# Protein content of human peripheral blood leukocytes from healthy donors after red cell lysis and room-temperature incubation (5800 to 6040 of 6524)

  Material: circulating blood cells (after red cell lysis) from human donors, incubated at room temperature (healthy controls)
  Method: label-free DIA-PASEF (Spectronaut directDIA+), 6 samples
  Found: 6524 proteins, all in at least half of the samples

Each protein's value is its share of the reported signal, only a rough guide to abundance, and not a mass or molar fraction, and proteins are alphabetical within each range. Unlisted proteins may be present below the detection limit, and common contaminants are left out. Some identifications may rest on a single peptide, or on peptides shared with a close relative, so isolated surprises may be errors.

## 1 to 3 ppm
  ABL1 – Tyrosine-protein kinase ABL1
  ABT1 – Activator of basal transcription 1
  ACP5 – Tartrate-resistant acid phosphatase type 5
  ADAM9 – Disintegrin and metalloproteinase domain-containing protein 9
  AFAP1 – Actin filament-associated protein 1
  AFG2B – ATPase family gene 2 protein homolog B
  AKAP10 – A-kinase anchor protein 10, mitochondrial
  AKAP17A – A-kinase anchor protein 17A
  ANK3 – Ankyrin-3
  AP4M1 – AP-4 complex subunit mu-1
  ARK2N – Protein ARK2N
  ART4 – Ecto-ADP-ribosyltransferase 4
  ATAD2B – ATPase family AAA domain-containing protein 2B
  ATF2 – Cyclic AMP-dependent transcription factor ATF-2
  ATPAF1 – ATP synthase mitochondrial F1 complex assembly factor 1
  BAG4 – BAG family molecular chaperone regulator 4
  BAZ2A – Bromodomain adjacent to zinc finger domain protein 2A
  BCAM – Basal cell adhesion molecule
  BCKDK – Branched-chain alpha-ketoacid dehydrogenase kinase
  BCL6 – B-cell lymphoma 6 protein
  BCL7B – B-cell CLL/lymphoma 7 protein family member B
  BET1L – BET1-like protein
  BMP2K – BMP-2-inducible protein kinase
  BMS1 – Ribosome biogenesis protein BMS1 homolog
  BNIP3L/BNIP3 – BCL2/adenovirus E1B 19 kDa protein-interacting protein 3-like
  C15orf39 – Uncharacterized protein C15orf39
  C4BPA – C4b-binding protein alpha chain
  CACUL1 – CDK2-associated and cullin domain-containing protein 1
  CALHM5 – Calcium homeostasis modulator protein 5
  CAMSAP1 – Calmodulin-regulated spectrin-associated protein 1
  CARD11 – Caspase recruitment domain-containing protein 11
  CARD6 – Caspase recruitment domain-containing protein 6
  CCDC51 – Mitochondrial potassium channel
  CCDC71L – Coiled-coil domain-containing protein 71L
  CCDC97 – Coiled-coil domain-containing protein 97
  CCN3 – CCN family member 3
  CDK19 – Cyclin-dependent kinase 19
  CEP350 – Centrosome-associated protein 350
  CFLAR – CASP8 and FADD-like apoptosis regulator
  CHCHD5 – Coiled-coil-helix-coiled-coil-helix domain-containing protein 5
  CLCN3 – H(+)/Cl(-) exchange transporter 3
  CLEC2B – C-type lectin domain family 2 member B
  CLEC3B – Tetranectin
  CNOT4 – CCR4-NOT transcription complex subunit 4
  CTNNA1 – Catenin alpha-1
  CTNND1 – Catenin delta-1
  CUL7 – Cullin-7
  CUSTOS – Protein CUSTOS
  CXCL5 – C-X-C motif chemokine 5
  CYP2S1 – Cytochrome P450 2S1
  DCAF6 – DDB1- and CUL4-associated factor 6
  DDHD2 – Triacylglycerol hydrolase DDHD2
  DDX49 – Probable ATP-dependent RNA helicase DDX49
  DGAT1 – Diacylglycerol O-acyltransferase 1
  DGKE – Diacylglycerol kinase epsilon
  DHRSX – Polyprenol dehydrogenase
  DIS3L – DIS3-like exonuclease 1
  DNMT3A – DNA (cytosine-5)-methyltransferase 3A
  DUS2 – tRNA-dihydrouridine(20) synthase [NAD(P)+]-like
  ECHDC2 – Enoyl-CoA hydratase domain-containing protein 2, mitochondrial
  EDC3 – Enhancer of mRNA-decapping protein 3
  EFNB1 – Ephrin-B1
  EHBP1 – EH domain-binding protein 1
  EIF2D – Eukaryotic translation initiation factor 2D
  ELAPOR1 – Endosome/lysosome-associated apoptosis and autophagy regulator 1
  ELP6 – Elongator complex protein 6
  ENG – Endoglin
  EPG5 – Ectopic P granules protein 5 homolog
  EPS8L1 – Epidermal growth factor receptor kinase substrate 8-like protein 1
  ERCC5 – DNA excision repair protein ERCC-5
  ERG – Transcriptional regulator ERG
  EXOC6B – Exocyst complex component 6B
  EXOG – Nuclease EXOG, mitochondrial
  F12 – Coagulation factor XII
  FAM151B – Protein FAM151B
  FAM78A – Protein FAM78A
  FARS2 – Phenylalanine--tRNA ligase, mitochondrial
  FCGRT – IgG receptor FcRn large subunit p51
  FGD2 – FYVE, RhoGEF and PH domain-containing protein 2
  FKBPL – FK506-binding protein-like
  FLT3LG – Fms-related tyrosine kinase 3 ligand
  FNTB – Protein farnesyltransferase subunit beta
  GABPB2 – GA-binding protein subunit beta-2
  GANC – Neutral alpha-glucosidase C
  GBA2 – Non-lysosomal glucosylceramidase
  GIMAP6 – GTPase IMAP family member 6
  GIPC3 – PDZ domain-containing protein GIPC3
  GLCCI1 – Glucocorticoid-induced transcript 1 protein
  GPS2 – G protein pathway suppressor 2
  GSTCD – Glutathione S-transferase C-terminal domain-containing protein
  GTF2H1 – General transcription factor IIH subunit 1
  GTF2H4 – General transcription factor IIH subunit 4
  GTPBP3 – 5-taurinomethyluridine-[tRNA] synthase subunit GTPB3, mitochondrial
  HCFC2 – Host cell factor 2
  HDAC5 – Histone deacetylase 5
  HEXIM1 – Protein HEXIM1
  HNMT – Histamine N-methyltransferase
  HS2ST1 – Heparan sulfate 2-O-sulfotransferase 1
  HSPA2 – Heat shock-related 70 kDa protein 2
  HUS1 – Checkpoint protein HUS1
  HYCC2 – Hyccin 2
  IGLV3-21 – Immunoglobulin lambda variable 3-21
  IL1R2 – Interleukin-1 receptor type 2
  IREB2 – Iron-responsive element-binding protein 2
  IRF2BP1 – Interferon regulatory factor 2-binding protein 1
  IRS2 – Insulin receptor substrate 2
  JUNB – Transcription factor JunB
  KCNMB1 – Calcium-activated potassium channel subunit beta-1
  KDELR1/KDELR2 – ER lumen protein-retaining receptor 1
  KDM3A – Lysine-specific demethylase 3A
  KMT2D – Histone-lysine N-methyltransferase 2D
  KRT8 – Keratin, type II cytoskeletal 8
  LENG8 – Leukocyte receptor cluster member 8
  LETMD1 – LETM1 domain-containing protein 1
  LGALS12 – Galectin-12
  LILRA1 – Leukocyte immunoglobulin-like receptor subfamily A member 1
  LIN37 – Protein lin-37 homolog
  LIN54 – Protein lin-54 homolog
  LRRC4 – Leucine-rich repeat-containing protein 4
  LUZP1 – Leucine zipper protein 1
  MATK – Megakaryocyte-associated tyrosine-protein kinase
  MCM3AP – Germinal-center associated nuclear protein
  MCRS1 – Microspherule protein 1
  MDN1 – Midasin
  MFSD6 – Major facilitator superfamily domain-containing protein 6
  MGAT4A – Alpha-1,3-mannosyl-glycoprotein 4-beta-N-acetylglucosaminyltransferase A
  MGRN1 – E3 ubiquitin-protein ligase MGRN1
  MICAL3 – [F-actin]-monooxygenase MICAL3
  MICALL2 – MICAL-like protein 2
  MIEF1 – Mitochondrial dynamics protein MIEF1
  MIGA2 – Mitoguardin 2
  MINK1 – Misshapen-like kinase 1
  MKNK1 – MAP kinase-interacting serine/threonine-protein kinase 1
  MLLT6 – Protein AF-17
  MMTAG2 – Multiple myeloma tumor-associated protein 2
  MOV10 – Helicase MOV-10
  MRFAP1 – MORF4 family-associated protein 1
  MRPL16 – Large ribosomal subunit protein uL16m
  MRPL40 – Large ribosomal subunit protein mL40
  MRPS12 – Small ribosomal subunit protein uS12m
  MRPS35 – Small ribosomal subunit protein mS35
  MTFMT – Methionyl-tRNA formyltransferase, mitochondrial
  NAA20 – N-alpha-acetyltransferase 20
  NAA38 – N-alpha-acetyltransferase 38, NatC auxiliary subunit
  NECTIN1 – Nectin-1
  NEMP1 – Nuclear envelope integral membrane protein 1
  NFXL1 – NF-X1-type zinc finger protein NFXL1
  NLRP1 – NACHT, LRR and PYD domains-containing protein 1
  NNMT – Nicotinamide N-methyltransferase
  NOL11 – Nucleolar protein 11
  NR2C2 – Nuclear receptor subfamily 2 group C member 2
  NUDT9 – ADP-ribose pyrophosphatase, mitochondrial
  ORAI1 – Calcium release-activated calcium channel protein 1
  OSBPL5 – Oxysterol-binding protein-related protein 5
  OXER1 – Oxoeicosanoid receptor 1
  P2RX7 – P2X purinoceptor 7
  PAK1IP1 – p21-activated protein kinase-interacting protein 1
  PALS2 – Protein PALS2
  PCNT – Pericentrin
  PDF – Peptide deformylase, mitochondrial
  PGS1 – CDP-diacylglycerol--glycerol-3-phosphate 3-phosphatidyltransferase, mitochondrial
  PHC3 – Polyhomeotic-like protein 3
  PIK3CA – Phosphatidylinositol 4,5-bisphosphate 3-kinase catalytic subunit alpha isoform
  PITPNM2 – Membrane-associated phosphatidylinositol transfer protein 2
  PLCB4 – 1-phosphatidylinositol 4,5-bisphosphate phosphodiesterase
  PLSCR4 – Phospholipid scramblase 4
  PNPLA8 – Calcium-independent phospholipase A2-gamma
  POGK – Pogo transposable element with KRAB domain
  POLG – DNA polymerase subunit gamma-1
  POLR2K – DNA-directed RNA polymerases I, II, and III subunit RPABC4
  PPP1R12B – Protein phosphatase 1 regulatory subunit 12B
  PPTC7 – Protein phosphatase PTC7 homolog
  PRMT9 – Protein arginine N-methyltransferase 9
  RAB39B – Ras-related protein Rab-39B
  RB1CC1 – RB1-inducible coiled-coil protein 1
  RBBP6 – E3 ubiquitin-protein ligase RBBP6
  RCAN1 – Calcipressin-1
  RCL1 – RNA 3'-terminal phosphate cyclase-like protein
  RFC1 – Replication factor C subunit 1
  RFX5 – DNA-binding protein RFX5
  RIT1 – GTP-binding protein Rit1
  RNF11 – RING finger protein 11
  RNF130 – E3 ubiquitin-protein ligase RNF130
  RNF34 – E3 ubiquitin-protein ligase RNF34
  RPUSD2 – Pseudouridylate synthase RPUSD2
  RRP7A – Ribosomal RNA-processing protein 7 homolog A
  SAP30 – Histone deacetylase complex subunit SAP30
  SARG – Specifically androgen-regulated gene protein
  SCAF8 – SR-related and CTD-associated factor 8
  SERGEF – Secretion-regulating guanine nucleotide exchange factor
  SERPINA3 – Alpha-1-antichymotrypsin
  SETX – Probable helicase senataxin
  SLA2 – Src-like-adapter 2
  SLC66A2 – Solute carrier family 66 member 2
  SLC6A6 – Sodium- and chloride-dependent taurine transporter
  SMG1 – Serine/threonine-protein kinase SMG1
  SNIP1 – Smad nuclear-interacting protein 1
  SPIN1 – Spindlin-1
  SPPL2B – Signal peptide peptidase-like 2B
  SRSF5 – Serine/arginine-rich splicing factor 5
  SS18L1 – Calcium-responsive transactivator
  STEEP1 – STING ER exit protein
  STK25 – Serine/threonine-protein kinase 25
  SUPT7L – STAGA complex 65 subunit gamma
  TAF4 – Transcription initiation factor TFIID subunit 4
  TAOK2 – Serine/threonine-protein kinase TAO2
  TAX1BP1 – Tax1-binding protein 1
  TBL3 – Transducin beta-like protein 3
  TBXA2R – Thromboxane A2 receptor
  TCF20 – Transcription factor 20
  TCF25 – Ribosome quality control complex subunit TCF25
  TIMM21 – Mitochondrial import inner membrane translocase subunit Tim21
  TMEM175 – Endosomal/lysosomal proton channel TMEM175
  TMEM201 – Transmembrane protein 201
  TMEM63B – Mechanosensitive cation channel TMEM63B
  TMEM87B – Transmembrane protein 87B
  TMEM9 – Proton-transporting V-type ATPase complex assembly regulator TMEM9
  TNFSF13B – Tumor necrosis factor ligand superfamily member 13B
  TRDC – T cell receptor delta constant
  TRMT1L – tRNA (guanine(27)-N(2))-dimethyltransferase
  TRPT1 – tRNA 2'-phosphotransferase 1
  TSPAN31 – Tetraspanin-31
  UBAC2 – Ubiquitin-associated domain-containing protein 2
  UBE2F – NEDD8-conjugating enzyme UBE2F
  UBTD1 – Ubiquitin domain-containing protein 1
  UQCC1 – Ubiquinol-cytochrome c reductase complex assembly factor 1
  USP28 – Ubiquitin carboxyl-terminal hydrolase 28
  UTP20 – Small subunit processome component 20 homolog
  VAMP5 – Vesicle-associated membrane protein 5
  VEGFC – Vascular endothelial growth factor C
  WDR74 – WD repeat-containing protein 74
  WWC3 – Protein WWC3
  XPO5 – Exportin-5
  YIPF3 – Protein YIPF3
  ZBTB7C – Zinc finger and BTB domain-containing protein 7C
  ZC3H13 – Zinc finger CCCH domain-containing protein 13
  ZDHHC18 – Palmitoyltransferase ZDHHC18
  ZFAND6 – AN1-type zinc finger protein 6
  ZNF276 – Zinc finger protein 276
  ZNF330 – Zinc finger protein 330
  ZNF865 – Zinc finger protein 865